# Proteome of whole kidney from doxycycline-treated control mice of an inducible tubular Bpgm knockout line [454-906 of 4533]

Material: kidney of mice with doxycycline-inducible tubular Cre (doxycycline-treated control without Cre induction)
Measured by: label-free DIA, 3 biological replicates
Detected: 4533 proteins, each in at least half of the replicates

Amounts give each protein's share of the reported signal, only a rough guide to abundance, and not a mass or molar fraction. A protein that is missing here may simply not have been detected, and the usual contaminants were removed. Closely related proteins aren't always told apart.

454. Mpc1 (Mitochondrial pyruvate carrier 1)	0.032%
455. Nat8f2/Nat8/Nat8f1 (N-acetyltransferase family 8 member 2)	0.032%
456. Rpl27 (Large ribosomal subunit protein eL27)	0.032%
457. Gstp1 (Glutathione S-transferase P 1)	0.031%
458. Q91V76 (Ester hydrolase C11orf54 homolog)	0.031%
459. Suox (Sulfite oxidase, mitochondrial)	0.031%
460. Gstm5 (Glutathione S-transferase Mu 5)	0.031%
461. Acad10 (Acyl-CoA dehydrogenase family member 10)	0.031%
462. Rpl14 (Large ribosomal subunit protein eL14)	0.031%
463. Cubn (Cubilin)	0.031%
464. Ank3 (Ankyrin-3)	0.031%
465. Myh9 (Myosin-9)	0.031%
466. Myl12b/Myl9 (Myosin regulatory light chain 12B)	0.031%
467. Rpl7 (Large ribosomal subunit protein uL30)	0.031%
468. Inmt (Indolethylamine N-methyltransferase)	0.031%
469. Copg1 (Coatomer subunit gamma-1)	0.031%
470. Hsd17b8 ((3R)-3-hydroxyacyl-CoA dehydrogenase)	0.031%
471. Rps7 (Small ribosomal subunit protein eS7)	0.03%
472. Ndufa5 (NADH dehydrogenase [ubiquinone] 1 alpha subcomplex subunit 5)	0.03%
473. Rps4x (Small ribosomal subunit protein eS4)	0.03%
474. Dcxr (L-xylulose reductase)	0.03%
475. Gstz1 (Maleylacetoacetate isomerase)	0.03%
476. Susd2 (Sushi domain-containing protein 2)	0.03%
477. Ak4 (Adenylate kinase 4, mitochondrial)	0.03%
478. Rps19 (Small ribosomal subunit protein eS19)	0.03%
479. Spr (Sepiapterin reductase)	0.03%
480. Ube2n (Ubiquitin-conjugating enzyme E2 N)	0.03%
481. Iars2 (Isoleucine--tRNA ligase, mitochondrial)	0.03%
482. Sptan1 (Spectrin alpha chain, non-erythrocytic 1)	0.03%
483. Hnrnpu (Heterogeneous nuclear ribonucleoprotein U)	0.03%
484. Nceh1 (Neutral cholesterol ester hydrolase 1)	0.03%
485. Eps8l2 (Epidermal growth factor receptor kinase substrate 8-like protein 2)	0.03%
486. Cyb5r3 (NADH-cytochrome b5 reductase 3)	0.03%
487. Acad8 (Isobutyryl-CoA dehydrogenase, mitochondrial)	0.029%
488. Eef1g (Elongation factor 1-gamma)	0.029%
489. Vcl (Vinculin)	0.029%
490. Hnrnpab (Heterogeneous nuclear ribonucleoprotein A/B)	0.029%
491. Cbr4 (3-oxoacyl-[acyl-carrier-protein] reductase)	0.029%
492. Cpt2 (Carnitine O-palmitoyltransferase 2, mitochondrial)	0.029%
493. Pgm1 (Phosphoglucomutase-1)	0.029%
494. Agxt2 (Alanine--glyoxylate aminotransferase 2, mitochondrial)	0.029%
495. Sugct (Succinyl-CoA:glutarate CoA-transferase)	0.028%
496. Atp6v0a4 (V-type proton ATPase 116 kDa subunit a 4)	0.028%
497. Thnsl2 (Threonine synthase-like 2)	0.028%
498. Serpina1c (Alpha-1-antitrypsin 1-3)	0.028%
499. Gipc2 (PDZ domain-containing protein GIPC2)	0.028%
500. Acnat1/Acnat2 (Acyl-coenzyme A amino acid N-acyltransferase 1)	0.028%
501. Rpl10a (Large ribosomal subunit protein uL1)	0.028%
502. Dmgdh (Dimethylglycine dehydrogenase, mitochondrial)	0.028%
503. Rpl23a (Large ribosomal subunit protein uL23)	0.028%
504. Pabpc1 (Polyadenylate-binding protein 1)	0.028%
505. Dync1h1 (Cytoplasmic dynein 1 heavy chain 1)	0.028%
506. Slc22a2 (Solute carrier family 22 member 2)	0.028%
507. Lmna (Prelamin-A/C)	0.028%
508. Aldh5a1 (Succinate-semialdehyde dehydrogenase, mitochondrial)	0.028%
509. Usp5 (Ubiquitin carboxyl-terminal hydrolase 5)	0.028%
510. Rpl10 (Large ribosomal subunit protein uL16)	0.028%
511. Gng12 (Guanine nucleotide-binding protein G(I)/G(S)/G(O) subunit gamma-12)	0.027%
512. Mmut (Methylmalonyl-CoA mutase, mitochondrial)	0.027%
513. Ghitm (Growth hormone-inducible transmembrane protein)	0.027%
514. Dpep1 (Dipeptidase 1)	0.027%
515. Cdc42 (Cell division control protein 42 homolog)	0.027%
516. Por (NADPH--cytochrome P450 reductase)	0.027%
517. Alpl (Alkaline phosphatase, tissue-nonspecific isozyme)	0.027%
518. Mtch2 (Mitochondrial carrier homolog 2)	0.027%
519. Ces2c (Acylcarnitine hydrolase)	0.027%
520. Rps28 (Small ribosomal subunit protein eS28)	0.027%
521. Slc25a15 (Mitochondrial ornithine transporter 1)	0.027%
522. Hsd3b6/Hsd3b2/Hsd3b3/… (3 beta-hydroxysteroid dehydrogenase/Delta 5-->4-isomerase type 6)	0.027%
523. Fga (Fibrinogen alpha chain)	0.027%
524. Srsf2 (Serine/arginine-rich splicing factor 2)	0.026%
525. Ndufa4 (Cytochrome c oxidase subunit NDUFA4)	0.026%
526. Cul5 (Cullin-5)	0.026%
527. Sfxn3 (Sideroflexin-3)	0.026%
528. Ugp2 (UTP--glucose-1-phosphate uridylyltransferase)	0.026%
529. Hykk (Hydroxylysine kinase)	0.026%
530. Ndufb9 (NADH dehydrogenase [ubiquinone] 1 beta subcomplex subunit 9)	0.026%
531. Hspa1b/Hspa1a (Heat shock 70 kDa protein 1B)	0.026%
532. Rpl23 (Large ribosomal subunit protein uL14)	0.026%
533. Tst (Thiosulfate sulfurtransferase)	0.026%
534. Pnp (Purine nucleoside phosphorylase)	0.026%
535. Sdhd (Succinate dehydrogenase [ubiquinone] cytochrome b small subunit, mitochondrial)	0.026%
536. Prodh (Proline dehydrogenase 1, mitochondrial)	0.025%
537. Slc22a12 (Solute carrier family 22 member 12)	0.025%
538. Adk (Adenosine kinase)	0.025%
539. Eci1 (Enoyl-CoA delta isomerase 1, mitochondrial)	0.025%
540. Cct2 (T-complex protein 1 subunit beta)	0.025%
541. Fmo2 (Dimethylaniline monooxygenase [N-oxide-forming] 2)	0.025%
542. Nccrp1 (F-box only protein 50)	0.025%
543. Acaa1a (3-ketoacyl-CoA thiolase A, peroxisomal)	0.025%
544. Clybl (Citramalyl-CoA lyase, mitochondrial)	0.025%
545. Pdia4 (Protein disulfide-isomerase A4)	0.025%
546. Plrg1 (Pleiotropic regulator 1)	0.025%
547. Atp6v1d (V-type proton ATPase subunit D)	0.025%
548. Rdx (Radixin)	0.025%
549. Cmpk1 (UMP-CMP kinase)	0.025%
550. Srsf1 (Serine/arginine-rich splicing factor 1)	0.025%
551. Ckmt1 (Creatine kinase U-type, mitochondrial)	0.024%
552. Tagln2 (Transgelin-2)	0.024%
553. Hmgcl (Hydroxymethylglutaryl-CoA lyase, mitochondrial)	0.024%
554. Pepd (Xaa-Pro dipeptidase)	0.024%
555. Flnb (Filamin-B)	0.024%
556. Mtx1 (Metaxin-1)	0.024%
557. Dpysl2 (Dihydropyrimidinase-related protein 2)	0.024%
558. Nit2 (Omega-amidase NIT2)	0.024%
559. Ddost (Dolichyl-diphosphooligosaccharide--protein glycosyltransferase 48 kDa subunit)	0.024%
560. Lonp1 (Lon protease homolog, mitochondrial)	0.024%
561. Slc25a12 (Electrogenic aspartate/glutamate antiporter SLC25A12, mitochondrial)	0.024%
562. Naxe (NAD(P)H-hydrate epimerase)	0.024%
563. Ewsr1 (RNA-binding protein EWS)	0.024%
564. Flna (Filamin-A)	0.024%
565. Slc6a18 (Sodium-dependent neutral amino acid transporter B(0)AT3)	0.024%
566. Anxa2 (Annexin A2)	0.024%
567. Pmpcb (Mitochondrial-processing peptidase subunit beta)	0.024%
568. Rab5c (Ras-related protein Rab-5C)	0.024%
569. Hpx (Hemopexin)	0.023%
570. Maob (Amine oxidase [flavin-containing] B)	0.023%
571. Stx7 (Syntaxin-7)	0.023%
572. Fam151a (Protein FAM151A)	0.023%
573. Ppa2 (Inorganic pyrophosphatase 2, mitochondrial)	0.023%
574. Mgst1 (Microsomal glutathione S-transferase 1)	0.023%
575. Crat (Carnitine O-acetyltransferase)	0.023%
576. Lrpprc (Leucine-rich PPR motif-containing protein, mitochondrial)	0.023%
577. Rtn3 (Reticulon-3)	0.023%
578. Nme1 (Nucleoside diphosphate kinase A)	0.023%
579. Capzb (F-actin-capping protein subunit beta)	0.023%
580. Sod1 (Superoxide dismutase [Cu-Zn])	0.023%
581. Eif1/Eif1b (Eukaryotic translation initiation factor 1)	0.023%
582. Cand1 (Cullin-associated NEDD8-dissociated protein 1)	0.023%
583. Glyctk (Glycerate kinase)	0.023%
584. Prxl2a (Peroxiredoxin-like 2A)	0.023%
585. Rbbp9 (Serine hydrolase RBBP9)	0.023%
586. Cd2ap (CD2-associated protein)	0.023%
587. Agk (Acylglycerol kinase, mitochondrial)	0.022%
588. Atp6v0d1 (V-type proton ATPase subunit d 1)	0.022%
589. Gm2a (Ganglioside GM2 activator)	0.022%
590. Kras (GTPase KRas)	0.022%
591. Sfxn2 (Sideroflexin-2)	0.022%
592. Dstn (Destrin)	0.022%
593. Fuca2 (Plasma alpha-L-fucosidase)	0.022%
594. Sod3 (Extracellular superoxide dismutase [Cu-Zn])	0.022%
595. Rpl32 (Large ribosomal subunit protein eL32)	0.022%
596. Rhoa (Transforming protein RhoA)	0.022%
597. Fahd1 (Oxaloacetate tautomerase FAHD1, mitochondrial)	0.022%
598. Slc67a1 (Solute carrier family 22 member 18)	0.022%
599. Ndufa6 (NADH dehydrogenase [ubiquinone] 1 alpha subcomplex subunit 6)	0.022%
600. Enpep (Glutamyl aminopeptidase)	0.022%
601. Hsd3b4 (NADPH-dependent 3-keto-steroid reductase Hsd3b4)	0.022%
602. Rpn1 (Dolichyl-diphosphooligosaccharide--protein glycosyltransferase subunit 1)	0.022%
603. Ap2m1 (AP-2 complex subunit mu)	0.022%
604. Ndufs8 (NADH dehydrogenase [ubiquinone] iron-sulfur protein 8, mitochondrial)	0.022%
605. Slc13a3 (Na(+)/dicarboxylate cotransporter 3)	0.022%
606. Ppp2cb/Ppp2ca (Serine/threonine-protein phosphatase 2A catalytic subunit beta isoform)	0.022%
607. Rpl17 (Large ribosomal subunit protein uL22)	0.022%
608. Cct3 (T-complex protein 1 subunit gamma)	0.022%
609. Cct8 (T-complex protein 1 subunit theta)	0.022%
610. Dglucy (D-glutamate cyclase, mitochondrial)	0.022%
611. Rps5 (Small ribosomal subunit protein uS7)	0.021%
612. Psma3 (Proteasome subunit alpha type-3)	0.021%
613. Psma1 (Proteasome subunit alpha type-1)	0.021%
614. Sqor (Sulfide:quinone oxidoreductase, mitochondrial)	0.021%
615. Plpbp (Pyridoxal phosphate homeostasis protein)	0.021%
616. Snd1 (Staphylococcal nuclease domain-containing protein 1)	0.021%
617. Ebp (3-beta-hydroxysteroid-Delta(8),Delta(7)-isomerase)	0.021%
618. Dlg1 (Disks large homolog 1)	0.021%
619. Col6a2 (Collagen alpha-2(VI) chain)	0.021%
620. Rps23 (Small ribosomal subunit protein uS12)	0.021%
621. Ddt (D-dopachrome decarboxylase)	0.021%
622. Rpl31 (Large ribosomal subunit protein eL31)	0.021%
623. Hsd11b1 (11-beta-hydroxysteroid dehydrogenase 1)	0.021%
624. Acat2 (Acetyl-CoA acetyltransferase, cytosolic)	0.021%
625. Rdh16 (Retinol dehydrogenase 16)	0.021%
626. Opa1 (Dynamin-like GTPase OPA1, mitochondrial)	0.021%
627. Mpp1 (55 kDa erythrocyte membrane protein)	0.021%
628. Xylb (Xylulose kinase)	0.021%
629. Hnrnpd (Heterogeneous nuclear ribonucleoprotein D0)	0.02%
630. Acad9 (Complex I assembly factor ACAD9, mitochondrial)	0.02%
631. Ddah1 (N(G),N(G)-dimethylarginine dimethylaminohydrolase 1)	0.02%
632. Ddx39a/Ddx39b (ATP-dependent RNA helicase DDX39A)	0.02%
633. Aldh3a2 (Aldehyde dehydrogenase family 3 member A2)	0.02%
634. Acot8 (Acyl-coenzyme A thioesterase 8)	0.02%
635. Cltrn (Collectrin)	0.02%
636. Scyl2 (SCY1-like protein 2)	0.02%
637. Mtnd1 (NADH-ubiquinone oxidoreductase chain 1)	0.02%
638. Uqcrb (Cytochrome b-c1 complex subunit 7)	0.02%
639. Tubb2a (Tubulin beta-2A chain)	0.02%
640. Slc25a20 (Mitochondrial carnitine/acylcarnitine carrier protein)	0.02%
641. Ehd4 (EH domain-containing protein 4)	0.02%
642. Nipsnap2 (Protein NipSnap homolog 2)	0.02%
643. Tcn2 (Transcobalamin-2)	0.02%
644. Rps8 (Small ribosomal subunit protein eS8)	0.02%
645. Mug1 (Murinoglobulin-1)	0.02%
646. Lcp1 (Plastin-2)	0.02%
647. Uap1l1 (UDP-N-acetylhexosamine pyrophosphorylase-like protein 1)	0.02%
648. Rps11 (Small ribosomal subunit protein uS17)	0.02%
649. Pls1 (Plastin-1)	0.02%
650. Lrpap1 (Alpha-2-macroglobulin receptor-associated protein)	0.02%
651. Psma6 (Proteasome subunit alpha type-6)	0.02%
652. Npl (N-acetylneuraminate lyase)	0.02%
653. Rpl5 (Large ribosomal subunit protein uL18)	0.02%
654. Cyb5b (Cytochrome b5 type B)	0.02%
655. Gclc (Glutamate--cysteine ligase catalytic subunit)	0.019%
656. Psmc2 (26S proteasome regulatory subunit 7)	0.019%
657. Actr2 (Actin-related protein 2)	0.019%
658. Capg (Macrophage-capping protein)	0.019%
659. Psma2 (Proteasome subunit alpha type-2)	0.019%
660. Ywhab (14-3-3 protein beta/alpha)	0.019%
661. Snrpd3 (Small nuclear ribonucleoprotein Sm D3)	0.019%
662. Mettl26 (Methyltransferase-like 26)	0.019%
663. Cfl1 (Cofilin-1)	0.019%
664. Amt (Aminomethyltransferase, mitochondrial)	0.019%
665. Pgap1 (GPI inositol-deacylase)	0.019%
666. Slc47a1 (Multidrug and toxin extrusion protein 1)	0.019%
667. Slc34a1 (Sodium-dependent phosphate transport protein 2A)	0.019%
668. Ech1 (Delta(3,5)-Delta(2,4)-dienoyl-CoA isomerase, mitochondrial)	0.019%
669. Pdxk (Pyridoxal kinase)	0.019%
670. Lamp2 (Lysosome-associated membrane glycoprotein 2)	0.019%
671. Gnpda1 (Glucosamine-6-phosphate deaminase 1)	0.019%
672. Eif5a (Eukaryotic translation initiation factor 5A-1)	0.019%
673. H1-5 (Histone H1.5)	0.019%
674. Snrpe (Small nuclear ribonucleoprotein E)	0.019%
675. Acad11 (Acyl-CoA dehydrogenase family member 11)	0.019%
676. Paics (Bifunctional phosphoribosylaminoimidazole carboxylase/phosphoribosylaminoimidazole succinocarboxamide synthetase)	0.018%
677. Atp2a2 (Sarcoplasmic/endoplasmic reticulum calcium ATPase 2)	0.018%
678. Ncl (Nucleolin)	0.018%
679. Ethe1 (Persulfide dioxygenase ETHE1, mitochondrial)	0.018%
680. Tmem65 (Transmembrane protein 65)	0.018%
681. Rps20 (Small ribosomal subunit protein uS10)	0.018%
682. Cmbl (Carboxymethylenebutenolidase homolog)	0.018%
683. Serpina1d (Alpha-1-antitrypsin 1-4)	0.018%
684. Gpx4 (Phospholipid hydroperoxide glutathione peroxidase GPX4)	0.018%
685. Fgg (Fibrinogen gamma chain)	0.018%
686. Pcbd2 (Pterin-4-alpha-carbinolamine dehydratase 2)	0.018%
687. Slc4a1 (Band 3 anion transport protein)	0.018%
688. Mtch1 (Mitochondrial carrier homolog 1)	0.018%
689. Umod (Uromodulin)	0.018%
690. Comt (Catechol O-methyltransferase)	0.018%
691. Tln1 (Talin-1)	0.018%
692. Acot2 (Acyl-coenzyme A thioesterase 2, mitochondrial)	0.018%
693. Ndufa11 (NADH dehydrogenase [ubiquinone] 1 alpha subcomplex subunit 11)	0.018%
694. Arpc5l (Actin-related protein 2/3 complex subunit 5-like protein)	0.018%
695. Rab14 (Ras-related protein Rab-14)	0.018%
696. Psmb3 (Proteasome subunit beta type-3)	0.018%
697. Copa (Coatomer subunit alpha)	0.018%
698. Psmb1 (Proteasome subunit beta type-1)	0.018%
699. Rpl35 (Large ribosomal subunit protein uL29)	0.018%
700. Rac1 (Ras-related C3 botulinum toxin substrate 1)	0.018%
701. Csnk2a1 (Casein kinase II subunit alpha)	0.018%
702. Slc23a1 (Solute carrier family 23 member 1)	0.017%
703. Hibch (3-hydroxyisobutyryl-CoA hydrolase, mitochondrial)	0.017%
704. Col6a1 (Collagen alpha-1(VI) chain)	0.017%
705. Shmt1 (Serine hydroxymethyltransferase, cytosolic)	0.017%
706. Psmc4 (26S proteasome regulatory subunit 6B)	0.017%
707. Apoa1 (Apolipoprotein A-I)	0.017%
708. Anxa6 (Annexin A6)	0.017%
709. Isyna1 (Inositol-3-phosphate synthase 1)	0.017%
710. Fus (RNA-binding protein FUS)	0.017%
711. Eci2 (Enoyl-CoA delta isomerase 2)	0.017%
712. Dnaja3 (DnaJ homolog subfamily A member 3, mitochondrial)	0.017%
713. Glod4 (Glyoxalase domain-containing protein 4)	0.017%
714. Atp6v1c1 (V-type proton ATPase subunit C 1)	0.017%
715. Mup17/Mup1/Mup2 (Major urinary protein 17)	0.017%
716. Psmc5 (26S proteasome regulatory subunit 8)	0.017%
717. Rpl24 (Large ribosomal subunit protein eL24)	0.017%
718. Ppp2r1a (Serine/threonine-protein phosphatase 2A 65 kDa regulatory subunit A alpha isoform)	0.017%
719. Hnrnpa1 (Heterogeneous nuclear ribonucleoprotein A1)	0.017%
720. Slc8a1 (Sodium/calcium exchanger 1)	0.017%
721. Psma7 (Proteasome subunit alpha type-7)	0.017%
722. Kpnb1 (Importin subunit beta-1)	0.017%
723. Iah1 (Isoamyl acetate-hydrolyzing esterase 1 homolog)	0.017%
724. Rpl34 (Large ribosomal subunit protein eL34)	0.017%
725. Tspo (Translocator protein)	0.017%
726. Galk1 (Galactokinase)	0.017%
727. Chpt1 (Cholinephosphotransferase 1)	0.017%
728. Fkbp4 (Peptidyl-prolyl cis-trans isomerase FKBP4)	0.017%
729. Hyou1 (Hypoxia up-regulated protein 1)	0.017%
730. Ca14 (Carbonic anhydrase 14)	0.017%
731. Nsf (Vesicle-fusing ATPase)	0.017%
732. Prmt1 (Protein arginine N-methyltransferase 1)	0.017%
733. Mgst3 (Glutathione S-transferase 3, mitochondrial)	0.016%
734. Ganab (Neutral alpha-glucosidase AB)	0.016%
735. Slc5a10 (Sodium/mannose cotransporter SLC5A10)	0.016%
736. Cct4 (T-complex protein 1 subunit delta)	0.016%
737. Ctsd (Cathepsin D)	0.016%
738. Acy1 (Aminoacylase-1)	0.016%
739. Cyp2j5 (Cytochrome P450 2J5)	0.016%
740. Tcp1 (T-complex protein 1 subunit alpha)	0.016%
741. Cyp2d26 (Cytochrome P450 2D26)	0.016%
742. Blvra (Biliverdin reductase A)	0.016%
743. Psma4 (Proteasome subunit alpha type-4)	0.016%
744. Eif4b (Eukaryotic translation initiation factor 4B)	0.016%
745. Oplah (5-oxoprolinase)	0.016%
746. Septin2 (Septin-2)	0.016%
747. Cpq (Carboxypeptidase Q)	0.016%
748. Rpsa (Small ribosomal subunit protein uS2)	0.016%
749. Lrrc59 (Leucine-rich repeat-containing protein 59)	0.016%
750. Alad (Delta-aminolevulinic acid dehydratase)	0.016%
751. Ndufs5 (NADH dehydrogenase [ubiquinone] iron-sulfur protein 5)	0.016%
752. Ndufv2 (NADH dehydrogenase [ubiquinone] flavoprotein 2, mitochondrial)	0.016%
753. Coasy (Bifunctional coenzyme A synthase)	0.016%
754. Fam162a (Protein FAM162A)	0.016%
755. Cdh1 (Cadherin-1)	0.016%
756. Clic4 (Chloride intracellular channel protein 4)	0.016%
757. Stip1 (Stress-induced-phosphoprotein 1)	0.016%
758. Yars2 (Tyrosine--tRNA ligase, mitochondrial)	0.016%
759. Tmem33 (Transmembrane protein 33)	0.016%
760. Rpl18a (Large ribosomal subunit protein eL20)	0.016%
761. Mlec (Malectin)	0.015%
762. Acsm5 (Acyl-coenzyme A synthetase ACSM5, mitochondrial)	0.015%
763. Pdzk1ip1 (PDZK1-interacting protein 1)	0.015%
764. Atad3a (ATPase family AAA domain-containing protein 3A)	0.015%
765. Eif2s1 (Eukaryotic translation initiation factor 2 subunit 1)	0.015%
766. Epb41l3 (Band 4.1-like protein 3)	0.015%
767. Rpl15 (Large ribosomal subunit protein eL15)	0.015%
768. Actn1 (Alpha-actinin-1)	0.015%
769. Myh14 (Myosin-14)	0.015%
770. Nadk2 (NAD kinase 2, mitochondrial)	0.015%
771. Myadm (Myeloid-associated differentiation marker)	0.015%
772. Ace (Angiotensin-converting enzyme)	0.015%
773. Glrx3 (Glutaredoxin-3)	0.015%
774. Blvrb (Flavin reductase (NADPH))	0.015%
775. Kmo (Kynurenine 3-monooxygenase)	0.015%
776. Scrn2 (Secernin-2)	0.015%
777. Fkbp2 (Peptidyl-prolyl cis-trans isomerase FKBP2)	0.015%
778. Folh1 (Glutamate carboxypeptidase 2)	0.015%
779. Mme (Neprilysin)	0.015%
780. Rsu1 (Ras suppressor protein 1)	0.015%
781. Hnrnpf (Heterogeneous nuclear ribonucleoprotein F)	0.015%
782. Ap2s1 (AP-2 complex subunit sigma)	0.015%
783. Pura (Transcriptional activator protein Pur-alpha)	0.015%
784. Arpc5 (Actin-related protein 2/3 complex subunit 5)	0.015%
785. Srsf7 (Serine/arginine-rich splicing factor 7)	0.015%
786. Sfpq (Splicing factor, proline- and glutamine-rich)	0.015%
787. Rps6 (Small ribosomal subunit protein eS6)	0.015%
788. Myo1c (Unconventional myosin-Ic)	0.015%
789. Rhot2 (Mitochondrial Rho GTPase 2)	0.015%
790. Atp5mj (ATP synthase F(0) complex subunit j, mitochondrial)	0.015%
791. Rpl19 (Large ribosomal subunit protein eL19)	0.015%
792. Ndufb3 (NADH dehydrogenase [ubiquinone] 1 beta subcomplex subunit 3)	0.015%
793. Fahd2a (Oxaloacetate tautomerase Fahd2a, mitochondrial)	0.015%
794. Fis1 (Mitochondrial fission 1 protein)	0.015%
795. Acadsb (Short/branched chain specific acyl-CoA dehydrogenase, mitochondrial)	0.015%
796. Ptgr3 (Prostaglandin reductase-3)	0.015%
797. Slc22a6 (Solute carrier family 22 member 6)	0.015%
798. Atp6v0d2 (V-type proton ATPase subunit d 2)	0.015%
799. Appl1 (DCC-interacting protein 13-alpha)	0.015%
800. Slc3a1 (Amino acid transporter heavy chain SLC3A1)	0.015%
801. Hnrnpa0 (Heterogeneous nuclear ribonucleoprotein A0)	0.015%
802. Rpl38 (Large ribosomal subunit protein eL38)	0.015%
803. Psmb6 (Proteasome subunit beta type-6)	0.015%
804. Acox2 (Peroxisomal acyl-coenzyme A oxidase 2)	0.015%
805. Acox3 (Peroxisomal acyl-coenzyme A oxidase 3)	0.015%
806. Txnrd1 (Thioredoxin reductase 1, cytoplasmic)	0.015%
807. Pcbp3/Pcbp1/Pcbp2 (Poly(rC)-binding protein 3)	0.015%
808. Arhgap1 (Rho GTPase-activating protein 1)	0.015%
809. Gdi1 (Rab GDP dissociation inhibitor alpha)	0.015%
810. Lyplal1 (Lysophospholipase-like protein 1)	0.015%
811. Mtnd5 (NADH-ubiquinone oxidoreductase chain 5)	0.015%
812. Slc7a8 (Large neutral amino acids transporter small subunit 2)	0.015%
813. Vps4b/Vps4a (Vacuolar protein sorting-associated protein 4B)	0.014%
814. Rab1a (Ras-related protein Rab-1A)	0.014%
815. Krt7 (Keratin, type II cytoskeletal 7)	0.014%
816. Gnb2 (Guanine nucleotide-binding protein G(I)/G(S)/G(T) subunit beta-2)	0.014%
817. Letm1 (Mitochondrial proton/calcium exchanger protein)	0.014%
818. Ilk (Scaffold protein ILK)	0.014%
819. Arpc2 (Actin-related protein 2/3 complex subunit 2)	0.014%
820. Lta4h (Leukotriene A-4 hydrolase)	0.014%
821. Col4a2 (Collagen alpha-2(IV) chain)	0.014%
822. Snx12 (Sorting nexin-12)	0.014%
823. Slc25a1 (Tricarboxylate transport protein, mitochondrial)	0.014%
824. Tardbp (TAR DNA-binding protein 43)	0.014%
825. Tpm1 (Tropomyosin alpha-1 chain)	0.014%
826. Safb (Scaffold attachment factor B1)	0.014%
827. Cpox (Oxygen-dependent coproporphyrinogen-III oxidase, mitochondrial)	0.014%
828. Rhot1 (Mitochondrial Rho GTPase 1)	0.014%
829. Sult1c2 (Sulfotransferase 1C2)	0.014%
830. Bckdha (2-oxoisovalerate dehydrogenase subunit alpha, mitochondrial)	0.014%
831. Mat2a (S-adenosylmethionine synthase isoform type-2)	0.014%
832. Ehd1 (EH domain-containing protein 1)	0.014%
833. Gas2 (Growth arrest-specific protein 2)	0.014%
834. Pdcd6 (Programmed cell death protein 6)	0.014%
835. Nono (Non-POU domain-containing octamer-binding protein)	0.014%
836. Ddx39b (Spliceosome RNA helicase Ddx39b)	0.014%
837. Npm1 (Nucleophosmin)	0.014%
838. Krt8 (Keratin, type II cytoskeletal 8)	0.014%
839. Arf4 (ADP-ribosylation factor 4)	0.014%
840. Cyp51a1 (Lanosterol 14-alpha demethylase)	0.014%
841. Slc22a1 (Solute carrier family 22 member 1)	0.014%
842. Gls (Glutaminase kidney isoform, mitochondrial)	0.014%
843. Serpina1b (Alpha-1-antitrypsin 1-2)	0.014%
844. Eef1b (Elongation factor 1-beta)	0.014%
845. Psmc1 (26S proteasome regulatory subunit 4)	0.014%
846. Sephs2 (Selenide, water dikinase 2)	0.014%
847. Cct6a (T-complex protein 1 subunit zeta)	0.014%
848. Anxa4 (Annexin A4)	0.014%
849. Calm1/Calm2/Calm3 (Calmodulin-1)	0.014%
850. Bgn (Biglycan)	0.014%
851. Ppa1 (Inorganic pyrophosphatase)	0.014%
852. Apoo (MICOS complex subunit Mic26)	0.014%
853. Pm20d1 (N-fatty-acyl-amino acid synthase/hydrolase PM20D1)	0.014%
854. Pacsin2 (Protein kinase C and casein kinase substrate in neurons protein 2)	0.014%
855. Cept1 (Choline/ethanolaminephosphotransferase 1)	0.014%
856. Neu1 (Sialidase-1)	0.014%
857. Fbl (rRNA 2'-O-methyltransferase fibrillarin)	0.014%
858. Twf1 (Twinfilin-1)	0.014%
859. Ube2v1/Ube2v2 (Ubiquitin-conjugating enzyme E2 variant 1)	0.014%
860. Aldh1a1 (Aldehyde dehydrogenase 1A1)	0.014%
861. Iyd (Iodotyrosine deiodinase 1)	0.014%
862. Iqgap1 (Ras GTPase-activating-like protein IQGAP1)	0.014%
863. Myo6 (Unconventional myosin-VI)	0.013%
864. Lypla1 (Acyl-protein thioesterase 1)	0.013%
865. Glul (Glutamine synthetase)	0.013%
866. Ilf3 (Interleukin enhancer-binding factor 3)	0.013%
867. Psme1 (Proteasome activator complex subunit 1)	0.013%
868. Ahcyl2/Ahcyl1 (Putative adenosylhomocysteinase 3)	0.013%
869. Ddc (Aromatic-L-amino-acid decarboxylase)	0.013%
870. Rps12 (Small ribosomal subunit protein eS12)	0.013%
871. Rpl35a (Large ribosomal subunit protein eL33)	0.013%
872. Rpl36 (Large ribosomal subunit protein eL36)	0.013%
873. Serpinc1 (Antithrombin-III)	0.013%
874. Ces1c (Carboxylesterase 1C)	0.013%
875. Nat8f3 (N-acetyltransferase family 8 member 3)	0.013%
876. Echdc1 (Ethylmalonyl-CoA decarboxylase)	0.013%
877. Pfkm (ATP-dependent 6-phosphofructokinase, muscle type)	0.013%
878. Tmpo (Lamina-associated polypeptide 2, isoforms beta/delta/epsilon/gamma)	0.013%
879. Atox1 (Copper transport protein ATOX1)	0.013%
880. Coq5 (2-methoxy-6-polyprenyl-1,4-benzoquinol methylase, mitochondrial)	0.013%
881. Tomm40 (Mitochondrial import receptor subunit TOM40 homolog)	0.013%
882. Pts (6-pyruvoyl tetrahydrobiopterin synthase)	0.013%
883. Psmc3 (26S proteasome regulatory subunit 6A)	0.013%
884. Fkbp1a (Peptidyl-prolyl cis-trans isomerase FKBP1A)	0.013%
885. Acp1 (Low molecular weight phosphotyrosine protein phosphatase)	0.013%
886. Itgb1 (Integrin beta-1)	0.013%
887. Adss2 (Adenylosuccinate synthetase isozyme 2)	0.013%
888. Atp6ap1 (V-type proton ATPase subunit S1)	0.013%
889. Pgp (Glycerol-3-phosphate phosphatase)	0.013%
890. Rps24 (Small ribosomal subunit protein eS24)	0.013%
891. Rpl9 (Large ribosomal subunit protein uL6)	0.013%
892. Rps15 (Small ribosomal subunit protein uS19)	0.013%
893. Krt18 (Keratin, type I cytoskeletal 18)	0.013%
894. Pgm2 (Phosphopentomutase)	0.013%
895. Dhx9 (ATP-dependent RNA helicase A)	0.013%
896. Snrpb/Snrpn (Small nuclear ribonucleoprotein-associated protein B)	0.013%
897. Apoe (Apolipoprotein E)	0.013%
898. Acp6 (Lysophosphatidic acid phosphatase type 6)	0.013%
899. Hnrnpm (Heterogeneous nuclear ribonucleoprotein M)	0.013%
900. Pgrmc1 (Membrane-associated progesterone receptor component 1)	0.013%
901. Sacm1l (Phosphatidylinositol-3-phosphatase SAC1)	0.013%
902. Cyb5a (Cytochrome b5)	0.013%
903. Ppp1ca/Ppp1cb/Ppp1cc (Serine/threonine-protein phosphatase PP1-alpha catalytic subunit)	0.013%
904. Dhrs1 (Dehydrogenase/reductase SDR family member 1)	0.013%
905. Gstt1 (Glutathione S-transferase theta-1)	0.013%
906. Ndufb7 (NADH dehydrogenase [ubiquinone] 1 beta subcomplex subunit 7)	0.013%